# Gallus gallus Astacin-like metalloendopeptidase (ASTL)

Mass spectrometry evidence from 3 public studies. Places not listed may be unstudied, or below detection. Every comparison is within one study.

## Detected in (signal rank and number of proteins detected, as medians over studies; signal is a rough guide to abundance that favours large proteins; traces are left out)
• egg tooth [rank 780 of 1400 (1 study)]
• midbrain [rank 3700 of 5800 (1 study)]

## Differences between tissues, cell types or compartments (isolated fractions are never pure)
• Gallus gallus embryo cells | migrasomes (collagen) vs cell body | 2.2× lower (n=3)
• Gallus gallus embryo cells | migrasomes (trypsin) vs cell body | 2.4× lower (n=2)